# RHTO_03374 (U3 small nucleolar RNA-associated protein 10), Rhodotorula toruloides

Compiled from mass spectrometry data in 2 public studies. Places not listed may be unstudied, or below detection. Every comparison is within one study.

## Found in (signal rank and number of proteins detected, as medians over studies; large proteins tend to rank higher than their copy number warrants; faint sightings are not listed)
- cultured cells [no. 1000 of 2800 (1 study)]

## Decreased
- 120 h stationary phase vs 48 h exponential phase, in Rhodotorula toruloides cells grown on xylose in batch bioreactors: 1.8x (n=3)
- 168 h late stationary phase vs 48 h exponential phase, in Rhodotorula toruloides cells grown on xylose in batch bioreactors: 1.5x (n=3)